**Cytoplasmic polyadenylation element-binding protein 4 (Cpeb4), Mus musculus**

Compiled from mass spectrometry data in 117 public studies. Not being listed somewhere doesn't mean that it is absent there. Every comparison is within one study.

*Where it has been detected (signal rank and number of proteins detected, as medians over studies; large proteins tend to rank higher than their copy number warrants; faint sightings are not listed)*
- Hoxb8-derived macrophages: rank 1300 of 4300 (1 study)
- kidney glomerulus: rank 2100 of 8800 (1 study)
- cancer-associated fibroblasts: rank 2000 of 5500 (1 study)
- hippocampal neurons: rank 2500 of 8000 (1 study)
- embryo head: rank 2500 of 7400 (1 study)
- RAW264.7 cells: rank 1600 of 2800 (1 study)
- reticulocytes: rank 1700 of 2500 (1 study)
- forebrain excitatory neurons: rank 2400 of 4700 (1 study)
- skeletal muscle: rank 2100 of 3700 (2 studies, 2100 to 2200)
- heart: rank 2500 of 4900 (3 studies, 2100 to 4500)
- astrocytes: rank 2900 of 6200 (1 study)
- lung: rank 3100 of 7000 (3 studies, 3000 to 5900)
- dentate gyrus: rank 2700 of 4700 (1 study)
- cerebellum: rank 3300 of 6900 (3 studies, 3100 to 4600)
- immortalized bone marrow-derived macrophages: rank 3000 of 5400 (2 studies, 2200 to 3700)
- BV-2 cells: rank 3500 of 7100 (2 studies, 3100 to 3900)
- cortical neurons (Mus musculus with West Nile virus): rank 2900 of 4800 (1 study)
- frontal cortex: rank 3100 of 5400 (2 studies, 2800 to 3400)
- ML-1 cells: rank 3500 of 7000 (1 study)
- large intestine: rank 3700 of 7300 (1 study)
- hepatoma cells: rank 4000 of 8600 (1 study)
- cultured microglia: rank 3700 of 7000 (1 study)
- E0771 cells: rank 3400 of 6000 (1 study)
- spinal cord neural stem cells: rank 3200 of 5400 (1 study)
- cortical neurons: rank 3300 of 5500 (4 studies, 1500 to 3800)
- brain: rank 3900 of 7500 (9 studies, middle half 2800 to 4800)
- spinal cord stem cell cultures: rank 4000 of 7700 (1 study)
- glomerulus: rank 3900 of 7400 (2 studies, 3500 to 4200)
- IMG microglial cells: rank 4100 of 7700 (2 studies, 3000 to 5100)
- colon epithelial cells: rank 4000 of 7300 (2 studies, 3700 to 4200)
- round spermatids: rank 3700 of 6100 (2 studies, 2700 to 4600)
- B16-F10 cells: rank 4000 of 7400 (1 study)
- liver: rank 3800 of 6500 (10 studies, middle half 3100 to 4400)
- small cell lung cancer cells: rank 3600 of 5700 (1 study)
- stomach: rank 4100 of 7400 (2 studies, 3300 to 4900)
- liver sinusoidal endothelial cells: rank 3900 of 6500 (1 study)
- striatum: rank 4100 of 7200 (4 studies, 830 to 4700)
- cerebral cortex: rank 3900 of 6500 (4 studies, 2800 to 5100)
- bone marrow-derived macrophages: rank 3900 of 6400 (4 studies, 2900 to 4800)
- gonadal adipose tissue: rank 4000 of 6400 (1 study)
- hippocampus: rank 4300 of 7700 (3 studies, 3500 to 5000)
- hypothalamus: rank 4000 of 6000 (1 study)
- subcutaneous white adipose tissue: rank 4100 of 6100 (1 study)
- embryonic fibroblasts: rank 4600 of 7700 (3 studies, 2200 to 4900)
- primary neurons: rank 5000 of 9200 (1 study)
- spleen: rank 4500 of 7000 (4 studies, 3600 to 5100)
- gonadal white adipocytes: rank 4800 of 7600 (1 study)
- NSC-34 cells: rank 4400 of 6300 (1 study)
- podocytes: rank 4800 of 7400 (1 study)
- kidney tubules: rank 4600 of 6600 (1 study)
- CD8+ T cells: rank 5000 of 7800 (2 studies, 4500 to 5500)
- microglia: rank 4800 of 7000 (1 study)
- glomeruli: rank 5700 of 9700 (1 study)
- dorsal root ganglion: rank 5400 of 8800 (2 studies)
- intestine: rank 5200 of 8000 (1 study)
- bone marrow: rank 5100 of 7600 (2 studies, 4100 to 6100)
- MIN6 cells: rank 5500 of 8300 (1 study)
- visceral adipose tissue: rank 5700 of 8700 (1 study)
- brown adipose tissue: rank 5500 of 7900 (1 study)
- subcutaneous adipose tissue: rank 5900 of 8700 (1 study)
- colon: rank 6400 of 9400 (2 studies, 6000 to 6800)

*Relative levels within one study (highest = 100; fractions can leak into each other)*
- BV-2 cells 100, cultured microglia 60, microglia 23
- heart 100, brain 99, skeletal muscle 89, kidney 74, down to bone marrow 35
- cerebellum 100, hippocampus 76, frontal cortex 75, olfactory bulb 71, down to tectum 50

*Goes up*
- TLR9 ligand added vs none, in wild-type B cells stimulated with anti-IgM and anti-CD40 — splenic CD23+ B cells from mice, purified and stimulated in vitro — 1.3x (n=4)
- methyl beta-cyclodextrin (24 h) vs vehicle — membrane fraction of bone marrow cells from INR leukemic mice cultured ex vivo — 1.6x (n=3)
- Compound 27 Elovl1 inhibitor (5 days) vs vehicle — cytoplasmic fraction of bone marrow cells from INR leukemic mice co-cultured with bone marrow endothelial cells — 1.9x (n=3)
- FOXK1 overexpression vs empty vector, both activated with CD3/CD28 for 24 h — primary CD4+ T cells from mice transduced with a Foxk1 vector vs primary CD4+ T cells from mice transduced with an empty vector — 2.1x (n=4)
- FOXK1 overexpression vs empty vector, both activated with CD3/CD28 for 48 h — primary CD4+ T cells from mice transduced with a Foxk1 vector vs primary CD4+ T cells from mice transduced with an empty vector — 1.9x (n=4)
- CD3/CD28 activation for 24 h vs non-stimulated, empty vector — primary CD4+ T cells from mice transduced with an empty vector — 1.7x (n=4)
- CD3/CD28 activation for 48 h vs non-stimulated, empty vector — primary CD4+ T cells from mice transduced with an empty vector — 3x (n=4)
- DSS colitis day 80 vs healthy — decellularized extracellular matrix of colon from mice — 1.6x (n=5)
- Elp3 knockout vs control, both DMSO — mouse EPP2 pancreatic cancer cells with doxycycline-induced Cas9 — 1.6x (n=5)
- Ctu1 knockout vs control, both with 50 nM rapamycin — mouse EPP2 pancreatic cancer cells with doxycycline-induced Cas9 — 2.2x (n=5)
- Elp3 knockout vs control, both with 50 nM rapamycin — mouse EPP2 pancreatic cancer cells with doxycycline-induced Cas9 — 2.4x (n=5)
- 6-AN/Cys@ZIF-8 (24 h) vs untreated — mouse Hepa1-6 hepatoma cells — 1.6x (n=4)
- LPS (24 h) vs untreated, in wild type cells — immortalized adult-derived mouse microglial (IMG) cells — 2x (n=3)
- LPS (24 h) vs untreated, in Kdm5b knockout cells — immortalized adult-derived mouse microglial (IMG) cells — 1.9x (n=3)
- LPS (12 h) vs untreated — immortalised bone marrow-derived macrophages (iBMDM) from mice, control sgRNA — 1.7x (n=4)
- Mycobacterium tuberculosis infection (MOI 5, 24 h) vs uninfected — J774.2 mouse macrophage cells — 2.3x (n=3)
- 4 weeks vs 1 week of age — kidney of C57BL/6J mice — 1.7x (n=10)
- Neisseria OMVs (50 µg/mL, 24 h) vs PBS — mouse macrophages in culture — 3.2x (n=3)
- LPS (100 ng/ml, 24 h) vs untrained — macrophages differentiated in culture from mouse Hoxb8 progenitors with M-CSF — 2.4x (n=4)
- poly(I:C) (10 µg/ml, 24 h) vs untrained — macrophages differentiated in culture from mouse Hoxb8 progenitors with M-CSF — 2.3x (n=4)
- osmotic stress (sucrose 450 mosm/L, 24 h) vs control medium, both Bpgm knockdown — mouse embryonic fibroblast (MEF) cells — 8.8x (n=5)
- CpG vs mock — MutuDC dendritic cell line from mouse — 5.2x (n=3)
- hypoxia vs normoxia, wild type — murine T cells — 1.7x (n=4)
- pathogenic Th2 (TSLP + anti-GITR) vs classical Th2 polarisation, in HDAC1 knockout cells — in vitro polarised CD4+ T cells from spleen and lymph nodes of mice — 1.5x (n=4)

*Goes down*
- GATA-2 -77 enhancer mutant vs wild type — FACS-sorted blood progenitor cells from mice — 1.6x (n=3)
- LPS plus dexamethasone vs LPS alone (24 h) — bone marrow-derived macrophages differentiated in vitro with M-CSF from C57BL/6J mice — 1.5x (n=4)
- wild-type C. rodentium-attached cells (6 dpi) vs uninfected — EpCAM+ colonic epithelial cells sorted from distal colon of C57BL/6 mice — 1.4x (n=3)
- CRM12 C. rodentium-attached cells (6 dpi) vs uninfected — EpCAM+ colonic epithelial cells sorted from distal colon of C57BL/6 mice — 1.3x (n=3)
- CYLD-deficient vs wild-type, day 4 of reprogramming — mouse embryonic fibroblasts and early iPSC colonies during reprogramming with Yamanaka factors — 1.8x (n=3)
- day 3 vs day 0 of reprogramming, CYLD-deficient — mouse embryonic fibroblasts and early iPSC colonies during reprogramming with Yamanaka factors — 1.6x (n=3)
- Foxn1 overexpression vs GFP control, both in hypoxia — cultured mouse keratinocytes co-cultured with dermal fibroblasts — 2.5x
- 4 weeks vs 1 week of age — spleen of C57BL/6J mice — 1.9x (n=10)
- 8 weeks vs 4 weeks of age — spleen of C57BL/6J mice — 1.7x (n=10)

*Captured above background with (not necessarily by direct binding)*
- UV cross-linked vs non-cross-linked, R6/2 model — RNA-bound peptides from brain cells of 12-week-old wild-type and R6/2 Huntington's disease model mice — quantified only in HD UV (n=5)
- Myc-BirA*-TRIM9 deltaRING pull-down vs Myc-BirA* alone — streptavidin pull-downs of biotinylated proteins from cultured mouse embryonic cortical neurons — 3.2x (n=2)
- Myc-BirA*-TRIM67 deltaRING pull-down vs Myc-BirA* alone — streptavidin pull-downs of biotinylated proteins from cultured mouse embryonic cortical neurons — 3.7x (n=2)
- Advillin-Cre TurboID vs Cre-negative control, both given biotin water — streptavidin pull-downs from L3-L5 dorsal root ganglia of adult mice fed biotin water — 7.9x (n=8)
- HDAC6 pull-down in wild-type vs HDAC6 knockout cells, both unstressed — anti-HDAC6 pull-downs from mouse fibroblast cells — 2.6x (n=3)
- PSD95 intrabody-TurboID vs control TurboID, wild-type mice, 1 month — biotinylated proteins captured from hippocampal CA1 pyramidal neurons of mice — 3x (n=4)
- PSD95 intrabody-TurboID vs control TurboID, AppNL-G-F mice, 1 month — biotinylated proteins captured from hippocampal CA1 pyramidal neurons of mice — 2.7x (n=4)
- PSD95 intrabody-TurboID vs control TurboID, AppNL-G-F mice, 6 months — biotinylated proteins captured from hippocampal CA1 pyramidal neurons of mice — 2.9x (n=4)
- PSD95 intrabody-TurboID vs control TurboID — biotinylated proteins captured from hippocampal CA1 pyramidal neurons of mice — 2.5x (n=4)
- Homer1 intrabody-TurboID vs control TurboID — biotinylated proteins captured from hippocampal CA1 pyramidal neurons of mice — 7x (n=4)
- PROX1 pull-down vs IgG control, with benzonase — benzonase-treated chromatin immunoprecipitates from formaldehyde-crosslinked liver of C57BL/6N mice — quantified only in PROX1 (n=4)
- UV-crosslinked vs non-crosslinked oligo-dT pull-down, normoxia — oligo-dT pull-downs of mRNA-bound proteins from mouse mIMCD-3 cells — 4.4x (n=4)
- UV-crosslinked vs non-crosslinked oligo-dT pull-down, hypoxia — oligo-dT pull-downs of mRNA-bound proteins from mouse mIMCD-3 cells — 6.3x (n=3)
- wild-type SFPQ pull-down vs empty vector — co-immunoprecipitations from mouse N2A cells expressing HA-tagged human SFPQ variants or empty vector — 3.1x (n=4)
- altSFPQ pull-down vs empty vector — co-immunoprecipitations from mouse N2A cells expressing HA-tagged human SFPQ variants or empty vector — 3.5x (n=4)
- NLS-truncated SFPQ pull-down vs empty vector — co-immunoprecipitations from mouse N2A cells expressing HA-tagged human SFPQ variants or empty vector — 3.5x (n=4)
- wild-type SFPQ pull-down vs empty vector, both under oxidative stress — co-immunoprecipitations from mouse N2A cells expressing HA-tagged human SFPQ variants or empty vector — 2.4x (n=4); this study has 2 more such comparisons
- PSD-targeted TurboID vs no TurboID — streptavidin pull-downs from somatosensory cortex of Tlx3-Cre mice (layer 5 IT neurons) — 5.7x (n=2)
- PSD-targeted TurboID vs cytoplasmic TurboID — streptavidin pull-downs from somatosensory cortex of Tlx3-Cre mice (layer 5 IT neurons) — 2.6x (n=3)
- PSD-targeted TurboID vs no TurboID — streptavidin pull-downs from somatosensory cortex of Sim1-Cre mice (layer 5 PT neurons) — 5x (n=2)
- PSD-targeted TurboID vs cytoplasmic TurboID — streptavidin pull-downs from somatosensory cortex of Sim1-Cre mice (layer 5 PT neurons) — 2.2x (n=3)

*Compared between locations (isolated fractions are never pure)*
- isolated brain endothelial cells vs full brain tissue — Mus musculus — quantified only in Full brain (n=4)
- kidney vs brain — Mus musculus — 1.4x lower (n=2)
- kidney vs liver, ZT10 — Mus musculus nuclear extract — 1.6x higher (n=3)
- lung vs liver, ZT7 — Mus musculus nuclear extract — 1.8x lower (n=3)

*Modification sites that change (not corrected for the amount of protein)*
- S252 and/or S255 phosphorylation (Q7TN98): dexamethasone vs untreated, both insulin-stimulated — mouse 3T3-L1 adipocytes differentiated in culture — 2x higher (n=4)
- S252 and/or S255 phosphorylation (Q7TN98): TNF vs untreated, both insulin-stimulated — mouse 3T3-L1 adipocytes differentiated in culture — 1.8x lower (n=4)
- S255 phosphorylation (Q7TN98): JAK2 V617F vs wild-type JAK2, both untreated — mouse Ba/F3 pro-B cells expressing JAK2 — quantified only in V617F untreated (n=4)
- S255 phosphorylation (Q7TN98): ruxolitinib and EPO vs EPO alone, wild-type JAK2 — mouse Ba/F3 pro-B cells expressing JAK2 — 2.3x lower (n=4)
- S332 phosphorylation (Q7TN98): HBSS starvation (1 h) vs fed DMEM, in ULK1-re-expressing cells — ULK1/ULK2 double knockout mouse embryonic fibroblasts — 2x lower (n=5)
- S332 phosphorylation (Q7TN98): high KCl (56 mM, 5 min) vs low KCl (5.6 mM, 5 min) — cultured hippocampal neurons from mouse embryos (DIV21) — 2.1x lower (n=4)
- S97 phosphorylation (Q17RY0): 4OHT induction of cRAF-ErT2 (2 h) vs non-induced, both with DMSO — Erk1-knockout, Erk2-null mouse embryonic stem cells expressing analogue-sensitive Erk2 Q103A and inducible cRAF-ErT2 — 1.5x higher (n=3)
- S97 phosphorylation (Q7TN98): high KCl (56 mM, 5 min) vs low KCl (5.6 mM, 5 min) — cultured hippocampal neurons from mouse embryos (DIV21) — 1.6x lower (n=4)
- S97 phosphorylation (Q7TN98): pilocarpine-induced status epilepticus vs mock treatment, both 4 h after, diazepam given to both — hippocampus of adult male C57BL/6N mice — 1.3x higher (n=4)
- S97 phosphorylation (Q7TN98): pilocarpine-induced status epilepticus vs mock treatment, both 24 h after, diazepam given to both — hippocampus of adult male C57BL/6N mice — 1.3x higher (n=4)
- S97 phosphorylation (Q7TN98): Fgfr2 lacking exon 18 overexpression vs GFP — mouse NMuMG mammary epithelial cells stably expressing the indicated construct — 1.6x higher (n=4)
- S97 phosphorylation (Q7TN98): Fgfr2 lacking exon 18 vs full-length Fgfr2 — mouse NMuMG mammary epithelial cells stably expressing the indicated construct — 1.6x higher (n=4)
- S99 phosphorylation (Q7TN98): EPO vs untreated, wild-type JAK2 — mouse Ba/F3 pro-B cells expressing JAK2 — 2x lower (n=4)
- S99 phosphorylation (Q7TN98): ruxolitinib and EPO vs EPO alone, wild-type JAK2 — mouse Ba/F3 pro-B cells expressing JAK2 — 2x higher (n=4)
- S99 phosphorylation (Q17RY0): 4OHT induction of cRAF-ErT2 (2 h) vs non-induced, both with DMSO — Erk1-knockout, Erk2-null mouse embryonic stem cells expressing analogue-sensitive Erk2 Q103A and inducible cRAF-ErT2 — 1.4x higher (n=3)